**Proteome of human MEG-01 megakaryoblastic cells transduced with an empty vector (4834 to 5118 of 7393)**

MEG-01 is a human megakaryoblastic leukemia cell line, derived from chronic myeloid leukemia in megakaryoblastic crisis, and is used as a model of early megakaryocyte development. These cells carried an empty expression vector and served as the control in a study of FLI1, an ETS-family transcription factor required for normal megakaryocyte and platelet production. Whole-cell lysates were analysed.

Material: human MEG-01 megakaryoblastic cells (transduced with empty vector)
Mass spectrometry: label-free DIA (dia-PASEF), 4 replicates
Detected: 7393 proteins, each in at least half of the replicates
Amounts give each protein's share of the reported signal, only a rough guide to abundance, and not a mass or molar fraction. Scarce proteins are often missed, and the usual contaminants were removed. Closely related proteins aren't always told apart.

4834. SYVN1, E3 ubiquitin-protein ligase synoviolin [Q86TM6]; 18 ppm
4835. SELENOO, Protein adenylyltransferase SelO, mitochondrial [Q9BVL4]; 18 ppm
4836. C9orf40, Uncharacterized protein C9orf40 [Q8IXQ3]; 18 ppm
4837. GEMIN8, Gem-associated protein 8 [Q9NWZ8]; 18 ppm
4838. SMAD1/SMAD5, Mothers against decapentaplegic homolog 1 [Q15797]; 18 ppm
4839. TRAPPC13, Trafficking protein particle complex subunit 13 [A5PLN9]; 18 ppm
4840. FBXW9, F-box/WD repeat-containing protein 9 [Q5XUX1]; 18 ppm
4841. TMEM230, Transmembrane protein 230 [Q96A57]; 18 ppm
4842. SLC30A5, Proton-coupled zinc antiporter SLC30A5 [Q8TAD4]; 18 ppm
4843. TSC22D4, TSC22 domain family protein 4 [Q9Y3Q8]; 18 ppm
4844. RRN3, RNA polymerase I-specific transcription initiation factor RRN3 [Q9NYV6]; 18 ppm
4845. COX19, Cytochrome c oxidase assembly protein COX19 [Q49B96]; 18 ppm
4846. ERCC6L, DNA excision repair protein ERCC-6-like [Q2NKX8]; 18 ppm
4847. ALAD, Delta-aminolevulinic acid dehydratase [P13716]; 18 ppm
4848. RGS19, Regulator of G-protein signaling 19 [P49795]; 18 ppm
4849. SGF29, SAGA-associated factor 29 [Q96ES7]; 18 ppm
4850. PLEKHA2, Pleckstrin homology domain-containing family A member 2 [Q9HB19]; 18 ppm
4851. KIAA1143, Uncharacterized protein KIAA1143 [Q96AT1]; 18 ppm
4852. LAGE3, EKC/KEOPS complex subunit LAGE3 [Q14657]; 18 ppm
4853. RNF220, E3 ubiquitin-protein ligase RNF220 [Q5VTB9]; 18 ppm
4854. TPBG, Trophoblast glycoprotein [Q13641]; 18 ppm
4855. C2CD5, C2 domain-containing protein 5 [Q86YS7]; 18 ppm
4856. RALBP1, RalA-binding protein 1 [Q15311]; 18 ppm
4857. SLAMF6, SLAM family member 6 [Q96DU3]; 18 ppm
4858. KDM4A, Lysine-specific demethylase 4A [O75164]; 18 ppm
4859. DPY19L1, Protein C-mannosyl-transferase DPY19L1 [Q2PZI1]; 18 ppm
4860. GPR108, Protein GPR108 [Q9NPR9]; 18 ppm
4861. PUDP, Pseudouridine-5'-phosphatase [Q08623]; 17 ppm
4862. CLN5, Bis(monoacylglycero)phosphate synthase CLN5 [O75503]; 17 ppm
4863. UTP23, rRNA-processing protein UTP23 homolog [Q9BRU9]; 17 ppm
4864. TMEM259, Membralin [Q4ZIN3]; 17 ppm
4865. AKT2, RAC-beta serine/threonine-protein kinase [P31751]; 17 ppm
4866. MBD1, Methyl-CpG-binding domain protein 1 [Q9UIS9]; 17 ppm
4867. RAB3B, Ras-related protein Rab-3B [P20337]; 17 ppm
4868. ANK2, Ankyrin-2 [Q01484]; 17 ppm
4869. HERC2, E3 ubiquitin-protein ligase HERC2 [O95714]; 17 ppm
4870. SLC4A2, Anion exchange protein 2 [P04920]; 17 ppm
4871. ITPRID2, Protein ITPRID2 [P28290]; 17 ppm
4872. KIF1B, Kinesin-like protein KIF1B [O60333]; 17 ppm
4873. USP25, Ubiquitin carboxyl-terminal hydrolase 25 [Q9UHP3]; 17 ppm
4874. CNNM3, Metal transporter CNNM3 [Q8NE01]; 17 ppm
4875. MCTP2, Multiple C2 and transmembrane domain-containing protein 2 [Q6DN12]; 17 ppm
4876. BCL3, B-cell lymphoma 3 protein [P20749]; 17 ppm
4877. ITPK1, Inositol-tetrakisphosphate 1-kinase [Q13572]; 17 ppm
4878. TSEN54, tRNA-splicing endonuclease subunit Sen54 [Q7Z6J9]; 17 ppm
4879. ARHGAP6, Rho GTPase-activating protein 6 [O43182]; 17 ppm
4880. TEX30, Testis-expressed protein 30 [Q5JUR7]; 17 ppm
4881. LRATD2, Protein LRATD2 [Q96KN1]; 17 ppm
4882. ZFP91, E3 ubiquitin-protein ligase ZFP91 [Q96JP5]; 17 ppm
4883. EP300, Histone acetyltransferase p300 [Q09472]; 17 ppm
4884. CDC42EP2, Cdc42 effector protein 2 [O14613]; 17 ppm
4885. TARBP2, RISC-loading complex subunit TARBP2 [Q15633]; 17 ppm
4886. COMMD1, COMM domain-containing protein 1 [Q8N668]; 17 ppm
4887. GAMT, Guanidinoacetate N-methyltransferase [Q14353]; 17 ppm
4888. TEC, Tyrosine-protein kinase Tec [P42680]; 17 ppm
4889. CCNL1, Cyclin-L1 [Q9UK58]; 17 ppm
4890. DSCC1, Sister chromatid cohesion protein DCC1 [Q9BVC3]; 17 ppm
4891. FADS1, Acyl-CoA (8-3)-desaturase [O60427]; 17 ppm
4892. C2orf69, Mitochondrial protein C2orf69 [Q8N8R5]; 17 ppm
4893. TENT4B, Terminal nucleotidyltransferase 4B [Q8NDF8]; 17 ppm
4894. IFT140, Intraflagellar transport protein 140 homolog [Q96RY7]; 17 ppm
4895. LRCH3, DISP complex protein LRCH3 [Q96II8]; 17 ppm
4896. TSC22D1, TSC22 domain family protein 1 [Q15714]; 17 ppm
4897. RNPC3, RNA-binding region-containing protein 3 [Q96LT9]; 17 ppm
4898. STAB1, Stabilin-1 [Q9NY15]; 17 ppm
4899. LPP, Lipoma-preferred partner [Q93052]; 17 ppm
4900. PIEZO1, Piezo-type mechanosensitive ion channel component 1 [Q92508]; 17 ppm
4901. NADK, NAD kinase [O95544]; 17 ppm
4902. BCL7A, B-cell CLL/lymphoma 7 protein family member A [Q4VC05]; 17 ppm
4903. PIK3C2A, Phosphatidylinositol 4-phosphate 3-kinase C2 domain-containing subunit alpha [O00443]; 17 ppm
4904. DSG2, Desmoglein-2 [Q14126]; 17 ppm
4905. LPL, Lipoprotein lipase [P06858]; 17 ppm
4906. NAT1, Arylamine N-acetyltransferase 1 [P18440]; 17 ppm
4907. HMCES, Abasic site processing protein HMCES [Q96FZ2]; 17 ppm
4908. PHACTR2, Phosphatase and actin regulator 2 [O75167]; 17 ppm
4909. NISCH, Nischarin [Q9Y2I1]; 17 ppm
4910. PARP14, Protein mono-ADP-ribosyltransferase PARP14 [Q460N5]; 17 ppm
4911. CTSA, Lysosomal protective protein [P10619]; 17 ppm
4912. SUPT3H, Transcription initiation protein SPT3 homolog [O75486]; 17 ppm
4913. ANLN, Anillin [Q9NQW6]; 17 ppm
4914. THUMPD3, tRNA (guanine(6)-N(2))-methyltransferase THUMP3 [Q9BV44]; 17 ppm
4915. CDC26, Anaphase-promoting complex subunit CDC26 [Q8NHZ8]; 17 ppm
4916. CKS2, Cyclin-dependent kinases regulatory subunit 2 [P33552]; 17 ppm
4917. MASTL, Serine/threonine-protein kinase greatwall [Q96GX5]; 17 ppm
4918. MED28, Mediator of RNA polymerase II transcription subunit 28 [Q9H204]; 17 ppm
4919. ACP6, Lysophosphatidic acid phosphatase type 6 [Q9NPH0]; 17 ppm
4920. CEP76, Centrosomal protein of 76 kDa [Q8TAP6]; 17 ppm
4921. DSN1, Kinetochore-associated protein DSN1 homolog [Q9H410]; 17 ppm
4922. ST3GAL2, CMP-N-acetylneuraminate-beta-galactosamide-alpha-2,3-sialyltransferase 2 [Q16842]; 17 ppm
4923. DTNBP1, Dysbindin [Q96EV8]; 17 ppm
4924. HMGN3, High mobility group nucleosome-binding domain-containing protein 3 [Q15651]; 17 ppm
4925. GINS1, DNA replication complex GINS protein PSF1 [Q14691]; 17 ppm
4926. ARL2BP, ADP-ribosylation factor-like protein 2-binding protein [Q9Y2Y0]; 17 ppm
4927. MBNL2, Muscleblind-like protein 2 [Q5VZF2]; 17 ppm
4928. ZFYVE19, Abscission/NoCut checkpoint regulator [Q96K21]; 17 ppm
4929. DIS3L, DIS3-like exonuclease 1 [Q8TF46]; 17 ppm
4930. HEMK2, Methyltransferase HEMK2 [Q9Y5N5]; 17 ppm
4931. PAN3, PAN2-PAN3 deadenylation complex subunit PAN3 [Q58A45]; 17 ppm
4932. MOB2, MOB kinase activator 2 [Q70IA6]; 17 ppm
4933. DICER1, Endoribonuclease Dicer [Q9UPY3]; 17 ppm
4934. PIKFYVE, 1-phosphatidylinositol 3-phosphate 5-kinase [Q9Y2I7]; 17 ppm
4935. TOP3A, DNA topoisomerase 3-alpha [Q13472]; 17 ppm
4936. VTI1A, Vesicle transport through interaction with t-SNAREs homolog 1A [Q96AJ9]; 17 ppm
4937. CBX8, Chromobox protein homolog 8 [Q9HC52]; 17 ppm
4938. YPEL5, Protein yippee-like 5 [P62699]; 17 ppm
4939. RETREG2, Reticulophagy regulator 2 [Q8NC44]; 17 ppm
4940. MAP4K2, Mitogen-activated protein kinase kinase kinase kinase 2 [Q12851]; 17 ppm
4941. BAG1, BAG family molecular chaperone regulator 1 [Q99933]; 17 ppm
4942. SMTN, Smoothelin [P53814]; 17 ppm
4943. USP16, Ubiquitin carboxyl-terminal hydrolase 16 [Q9Y5T5]; 17 ppm
4944. FDX2, Ferredoxin-2, mitochondrial [Q6P4F2]; 17 ppm
4945. TOR1B, Torsin-1B [O14657]; 17 ppm
4946. TWSG1, Twisted gastrulation protein homolog 1 [Q9GZX9]; 17 ppm
4947. ASPM, Abnormal spindle-like microcephaly-associated protein [Q8IZT6]; 17 ppm
4948. KMT2B, Histone-lysine N-methyltransferase 2B [Q9UMN6]; 17 ppm
4949. SFXN4, Sideroflexin-4 [Q6P4A7]; 17 ppm
4950. POGK, Pogo transposable element with KRAB domain [Q9P215]; 17 ppm
4951. CASC3, Protein CASC3 [O15234]; 17 ppm
4952. RECQL5, ATP-dependent DNA helicase Q5 [O94762]; 17 ppm
4953. HEATR5B, HEAT repeat-containing protein 5B [Q9P2D3]; 17 ppm
4954. PAWR, PRKC apoptosis WT1 regulator protein [Q96IZ0]; 17 ppm
4955. ERMAP, Erythroid membrane-associated protein [Q96PL5]; 17 ppm
4956. GALNT14, Polypeptide N-acetylgalactosaminyltransferase 14 [Q96FL9]; 17 ppm
4957. TAF6L, TAF6-like RNA polymerase II p300/CBP-associated factor-associated factor 65 kDa subunit 6L [Q9Y6J9]; 17 ppm
4958. GPATCH1, G patch domain-containing protein 1 [Q9BRR8]; 17 ppm
4959. FBXO30, F-box only protein 30 [Q8TB52]; 17 ppm
4960. PYCARD, Apoptosis-associated speck-like protein containing a CARD [Q9ULZ3]; 17 ppm
4961. FBXO45, F-box/SPRY domain-containing protein 1 [P0C2W1]; 17 ppm
4962. RAB8B, Ras-related protein Rab-8B [Q92930]; 17 ppm
4963. ZBED1, E3 SUMO-protein ligase ZBED1 [O96006]; 17 ppm
4964. RIOK2, Serine/threonine-protein kinase RIO2 [Q9BVS4]; 17 ppm
4965. ATP2B4, Plasma membrane calcium-transporting ATPase 4 [P23634]; 17 ppm
4966. COQ7, NADPH-dependent 3-demethoxyubiquinone 3-hydroxylase, mitochondrial [Q99807]; 17 ppm
4967. HEPH, Hephaestin [Q9BQS7]; 17 ppm
4968. RCHY1, RING finger and CHY zinc finger domain-containing protein 1 [Q96PM5]; 17 ppm
4969. LRSAM1, E3 ubiquitin-protein ligase LRSAM1 [Q6UWE0]; 17 ppm
4970. ANAPC13, Anaphase-promoting complex subunit 13 [Q9BS18]; 17 ppm
4971. KAT7, Histone acetyltransferase KAT7 [O95251]; 17 ppm
4972. BRD8, Bromodomain-containing protein 8 [Q9H0E9]; 17 ppm
4973. TYW3, tRNA wybutosine-synthesizing protein 3 homolog [Q6IPR3]; 17 ppm
4974. MRS2, Magnesium transporter MRS2 homolog, mitochondrial [Q9HD23]; 17 ppm
4975. FAM107B, Protein FAM107B [Q9H098]; 17 ppm
4976. SPG7, Mitochondrial inner membrane m-AAA protease component paraplegin [Q9UQ90]; 17 ppm
4977. CUX1, Homeobox protein cut-like 1 [P39880]; 17 ppm
4978. BCL10, B-cell lymphoma/leukemia 10 [O95999]; 17 ppm
4979. CNOT6L, CCR4-NOT transcription complex subunit 6-like [Q96LI5]; 17 ppm
4980. MTERF4, Transcription termination factor 4, mitochondrial [Q7Z6M4]; 17 ppm
4981. POLA1, DNA polymerase alpha catalytic subunit [P09884]; 17 ppm
4982. DHRS11, Dehydrogenase/reductase SDR family member 11 [Q6UWP2]; 17 ppm
4983. STK11IP, Serine/threonine-protein kinase 11-interacting protein [Q8N1F8]; 16 ppm
4984. SERINC1, Serine incorporator 1 [Q9NRX5]; 16 ppm
4985. ANKRD40, Ankyrin repeat domain-containing protein 40 [Q6AI12]; 16 ppm
4986. TLE5, TLE family member 5 [Q08117]; 16 ppm
4987. POU2F2/POU2F1, POU domain, class 2, transcription factor 2 [P09086]; 16 ppm
4988. IFT27, Intraflagellar transport protein 27 homolog [Q9BW83]; 16 ppm
4989. AGAP2, Arf-GAP with GTPase, ANK repeat and PH domain-containing protein 2 [Q99490]; 16 ppm
4990. NSL1, Kinetochore-associated protein NSL1 homolog [Q96IY1]; 16 ppm
4991. MLH1, DNA mismatch repair protein Mlh1 [P40692]; 16 ppm
4992. SGPL1, Sphingosine-1-phosphate lyase 1 [O95470]; 16 ppm
4993. LGALS8, Galectin-8 [O00214]; 16 ppm
4994. PUS10, tRNA pseudouridine synthase Pus10 [Q3MIT2]; 16 ppm
4995. SNX15, Sorting nexin-15 [Q9NRS6]; 16 ppm
4996. CASP2, Caspase-2 [P42575]; 16 ppm
4997. PIP5K1A, Phosphatidylinositol 4-phosphate 5-kinase type-1 alpha [Q99755]; 16 ppm
4998. PNKD, Probable thioesterase PNKD [Q8N490]; 16 ppm
4999. PEX5, Peroxisomal targeting signal 1 receptor [P50542]; 16 ppm
5000. LONRF2, LON peptidase N-terminal domain and RING finger protein 2 [Q1L5Z9]; 16 ppm
5001. FOXP1, Forkhead box protein P1 [Q9H334]; 16 ppm
5002. LENG1, Leukocyte receptor cluster member 1 [Q96BZ8]; 16 ppm
5003. GMNN, Geminin [O75496]; 16 ppm
5004. SLC35E1, Solute carrier family 35 member E1 [Q96K37]; 16 ppm
5005. PTPN9, Tyrosine-protein phosphatase non-receptor type 9 [P43378]; 16 ppm
5006. ELP4, Elongator complex protein 4 [Q96EB1]; 16 ppm
5007. MLKL, Mixed lineage kinase domain-like protein [Q8NB16]; 16 ppm
5008. ATP9B, Probable phospholipid-transporting ATPase IIB [O43861]; 16 ppm
5009. CINP, Cyclin-dependent kinase 2-interacting protein [Q9BW66]; 16 ppm
5010. ANKRD13A, Ankyrin repeat domain-containing protein 13A [Q8IZ07]; 16 ppm
5011. TMEM126B, Complex I assembly factor TMEM126B, mitochondrial [Q8IUX1]; 16 ppm
5012. FBXL18, F-box/LRR-repeat protein 18 [Q96ME1]; 16 ppm
5013. NEFH, Neurofilament heavy polypeptide [P12036]; 16 ppm
5014. MSRA, Mitochondrial peptide methionine sulfoxide reductase [Q9UJ68]; 16 ppm
5015. DVL2, Segment polarity protein dishevelled homolog DVL-2 [O14641]; 16 ppm
5016. ROMO1, Reactive oxygen species modulator 1 [P60602]; 16 ppm
5017. ALDH4A1, Delta-1-pyrroline-5-carboxylate dehydrogenase, mitochondrial [P30038]; 16 ppm
5018. CA13, Carbonic anhydrase 13 [Q8N1Q1]; 16 ppm
5019. NMT2, Glycylpeptide N-tetradecanoyltransferase 2 [O60551]; 16 ppm
5020. APBA2, Amyloid-beta A4 precursor protein-binding family A member 2 [Q99767]; 16 ppm
5021. SLC25A46, Mitochondrial outer membrane protein SLC25A46 [Q96AG3]; 16 ppm
5022. KHDC4, KH homology domain-containing protein 4 [Q7Z7F0]; 16 ppm
5023. ZDHHC5, Palmitoyltransferase ZDHHC5 [Q9C0B5]; 16 ppm
5024. TRUB2, Pseudouridylate synthase TRUB2, mitochondrial [O95900]; 16 ppm
5025. CNPY4, Protein canopy homolog 4 [Q8N129]; 16 ppm
5026. TBC1D17, TBC1 domain family member 17 [Q9HA65]; 16 ppm
5027. NEU1, Sialidase-1 [Q99519]; 16 ppm
5028. RGL2, Ral guanine nucleotide dissociation stimulator-like 2 [O15211]; 16 ppm
5029. PACC1, Proton-activated chloride channel [Q9H813]; 16 ppm
5030. ARHGEF10, Rho guanine nucleotide exchange factor 10 [O15013]; 16 ppm
5031. MACO1, Macoilin [Q8N5G2]; 16 ppm
5032. SLC4A1, Band 3 anion transport protein [P02730]; 16 ppm
5033. TRIM58, E3 ubiquitin-protein ligase TRIM58 [Q8NG06]; 16 ppm
5034. OIP5, Protein Mis18-beta [O43482]; 16 ppm
5035. DOCK6, Dedicator of cytokinesis protein 6 [Q96HP0]; 16 ppm
5036. MMTAG2, Multiple myeloma tumor-associated protein 2 [Q9BU76]; 16 ppm
5037. BIN2, Bridging integrator 2 [Q9UBW5]; 16 ppm
5038. SMYD3, Histone-lysine N-methyltransferase SMYD3 [Q9H7B4]; 16 ppm
5039. GP6, Platelet glycoprotein VI [Q9HCN6]; 16 ppm
5040. FCHSD1, F-BAR and double SH3 domains protein 1 [Q86WN1]; 16 ppm
5041. RICTOR, Rapamycin-insensitive companion of mTOR [Q6R327]; 16 ppm
5042. MTMR9, Myotubularin-related protein 9 [Q96QG7]; 16 ppm
5043. CMTM6, CKLF-like MARVEL transmembrane domain-containing protein 6 [Q9NX76]; 16 ppm
5044. NUF2, Kinetochore protein Nuf2 [Q9BZD4]; 16 ppm
5045. TDRD3, Tudor domain-containing protein 3 [Q9H7E2]; 16 ppm
5046. SELPLG, P-selectin glycoprotein ligand 1 [Q14242]; 16 ppm
5047. ATG16L1, Autophagy-related protein 16-1 [Q676U5]; 16 ppm
5048. RINT1, RAD50-interacting protein 1 [Q6NUQ1]; 16 ppm
5049. MIOS, GATOR2 complex protein MIOS [Q9NXC5]; 16 ppm
5050. TMEM223, Transmembrane protein 223 [A0PJW6]; 16 ppm
5051. NCAPH2, Condensin-2 complex subunit H2 [Q6IBW4]; 16 ppm
5052. HSD17B8, (3R)-3-hydroxyacyl-CoA dehydrogenase [Q92506]; 16 ppm
5053. INPP4A, Inositol polyphosphate-4-phosphatase type I A [Q96PE3]; 16 ppm
5054. KRAS, GTPase KRas [P01116]; 16 ppm
5055. NSMAF, Protein FAN [Q92636]; 16 ppm
5056. DHDDS, Dehydrodolichyl diphosphate synthase complex subunit DHDDS [Q86SQ9]; 16 ppm
5057. TRAF2, TNF receptor-associated factor 2 [Q12933]; 16 ppm
5058. MLYCD, Malonyl-CoA decarboxylase, mitochondrial [O95822]; 16 ppm
5059. SETMAR, Histone-lysine N-methyltransferase SETMAR [Q53H47]; 16 ppm
5060. ATG4C, Cysteine protease ATG4C [Q96DT6]; 16 ppm
5061. BRD7, Bromodomain-containing protein 7 [Q9NPI1]; 16 ppm
5062. LMO2, Rhombotin-2 [P25791]; 16 ppm
5063. NOPCHAP1, NOP protein chaperone 1 [Q8N5I9]; 16 ppm
5064. PAXIP1, PAX-interacting protein 1 [Q6ZW49]; 16 ppm
5065. SLC25A37, Mitoferrin-1 [Q9NYZ2]; 16 ppm
5066. RXRB, Retinoic acid receptor RXR-beta [P28702]; 16 ppm
5067. NUP42, Nucleoporin NUP42 [O15504]; 16 ppm
5068. COX16, Cytochrome c oxidase assembly protein COX16 homolog, mitochondrial [Q9P0S2]; 16 ppm
5069. SLC30A9, Proton-coupled zinc antiporter SLC30A9, mitochondrial [Q6PML9]; 16 ppm
5070. BPGM, Bisphosphoglycerate mutase [P07738]; 16 ppm
5071. PCGF6, Polycomb group RING finger protein 6 [Q9BYE7]; 16 ppm
5072. CIT, Citron Rho-interacting kinase [O14578]; 16 ppm
5073. UBA7, Ubiquitin-like modifier-activating enzyme 7 [P41226]; 16 ppm
5074. RAPGEF2, Rap guanine nucleotide exchange factor 2 [Q9Y4G8]; 16 ppm
5075. SCAF1, Splicing factor, arginine/serine-rich 19 [Q9H7N4]; 16 ppm
5076. FAM76B, Protein FAM76B [Q5HYJ3]; 16 ppm
5077. HERC1, Probable E3 ubiquitin-protein ligase HERC1 [Q15751]; 16 ppm
5078. SYNRG, Synergin gamma [Q9UMZ2]; 16 ppm
5079. SNX17, Sorting nexin-17 [Q15036]; 16 ppm
5080. FHL1, Four and a half LIM domains protein 1 [Q13642]; 16 ppm
5081. GAB2, GRB2-associated-binding protein 2 [Q9UQC2]; 16 ppm
5082. CAPG, Macrophage-capping protein [P40121]; 16 ppm
5083. MIB1, E3 ubiquitin-protein ligase MIB1 [Q86YT6]; 16 ppm
5084. PPTC7, Protein phosphatase PTC7 homolog [Q8NI37]; 16 ppm
5085. NFIX, Nuclear factor 1 X-type [Q14938]; 16 ppm
5086. SOAT1, Sterol O-acyltransferase 1 [P35610]; 16 ppm
5087. ADAM17, Disintegrin and metalloproteinase domain-containing protein 17 [P78536]; 16 ppm
5088. GID4, Glucose-induced degradation protein 4 homolog [Q8IVV7]; 16 ppm
5089. TRAPPC6A, Trafficking protein particle complex subunit 6A [O75865]; 16 ppm
5090. NME6, Nucleoside diphosphate kinase 6 [O75414]; 16 ppm
5091. YY1, Transcriptional repressor protein YY1 [P25490]; 16 ppm
5092. NSD2, Histone-lysine N-methyltransferase NSD2 [O96028]; 16 ppm
5093. ZNF22, Zinc finger protein 22 [P17026]; 16 ppm
5094. MTG1, Mitochondrial ribosome-associated GTPase 1 [Q9BT17]; 16 ppm
5095. LANCL2, LanC-like protein 2 [Q9NS86]; 16 ppm
5096. PHF8, Histone lysine demethylase PHF8 [Q9UPP1]; 16 ppm
5097. CPNE7, Copine-7 [Q9UBL6]; 16 ppm
5098. NFIA, Nuclear factor 1 A-type [Q12857]; 16 ppm
5099. PLEKHO2, Pleckstrin homology domain-containing family O member 2 [Q8TD55]; 15 ppm
5100. MED19, Mediator of RNA polymerase II transcription subunit 19 [A0JLT2]; 15 ppm
5101. CHTF8, Chromosome transmission fidelity protein 8 homolog [P0CG13]; 15 ppm
5102. TOMM40L, Mitochondrial import receptor subunit TOM40B [Q969M1]; 15 ppm
5103. DCAF11, DDB1- and CUL4-associated factor 11 [Q8TEB1]; 15 ppm
5104. CRPPA, D-ribitol-5-phosphate cytidylyltransferase [A4D126]; 15 ppm
5105. E2F4, Transcription factor E2F4 [Q16254]; 15 ppm
5106. CRTC1, CREB-regulated transcription coactivator 1 [Q6UUV9]; 15 ppm
5107. RXRA/RXRB, Retinoic acid receptor RXR-alpha [P19793]; 15 ppm
5108. TIMP1, Metalloproteinase inhibitor 1 [P01033]; 15 ppm
5109. PTCD1, Pentatricopeptide repeat-containing protein 1, mitochondrial [O75127]; 15 ppm
5110. GAA, Lysosomal alpha-glucosidase [P10253]; 15 ppm
5111. PARP2, Poly [ADP-ribose] polymerase 2 [Q9UGN5]; 15 ppm
5112. EHMT2, Histone-lysine N-methyltransferase EHMT2 [Q96KQ7]; 15 ppm
5113. ZNHIT3, Zinc finger HIT domain-containing protein 3 [Q15649]; 15 ppm
5114. NSUN5, 28S rRNA (cytosine-C(5))-methyltransferase [Q96P11]; 15 ppm
5115. THADA, tRNA (32-2'-O)-methyltransferase regulator THADA [Q6YHU6]; 15 ppm
5116. PPP1R2, Protein phosphatase inhibitor 2 [P41236]; 15 ppm
5117. SYNJ2, Synaptojanin-2 [O15056]; 15 ppm
5118. RBM38, RNA-binding protein 38 [Q9H0Z9]; 15 ppm